I79_008549 (Proteasome activator complex subunit 1) in Cricetulus griseus

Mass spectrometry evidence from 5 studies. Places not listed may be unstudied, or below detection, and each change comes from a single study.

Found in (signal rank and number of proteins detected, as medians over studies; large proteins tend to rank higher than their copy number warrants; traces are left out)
- CHO-K1 cells — #860 of 4400 (3 studies, 570 to 1000)
- CHO-K1GS cells — #1700 of 4700 (1 study)

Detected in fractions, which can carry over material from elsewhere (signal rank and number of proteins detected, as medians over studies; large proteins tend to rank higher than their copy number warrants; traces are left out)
- CHO cells, culture medium — #200 of 1400 (1 study)
- CHO cells, subcellular fractions pooled — #400 of 4600 (1 study)